## Small ribosomal subunit protein uS3 (rpsC), Clostridioides difficile

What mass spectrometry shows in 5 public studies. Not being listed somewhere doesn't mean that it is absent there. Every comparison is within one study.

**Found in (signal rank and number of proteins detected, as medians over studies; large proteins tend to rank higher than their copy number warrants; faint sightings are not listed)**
* cultured cells (Clostridioides difficile with Agathobacter rectalis) [rank 33 of 1700 (1 study)]
* cultured cells [rank 43 of 1600 (3 studies, 26 to 59)]
* spores [rank 110 of 1100 (1 study)]

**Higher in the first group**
* Clostridioides difficile ATCC 9689 cells grown in RCM medium in a transwell bottom chamber | co-culture with Bifidobacterium longum (separated by transwell membrane, 10 h) vs monoculture | 1.6-fold (n=4)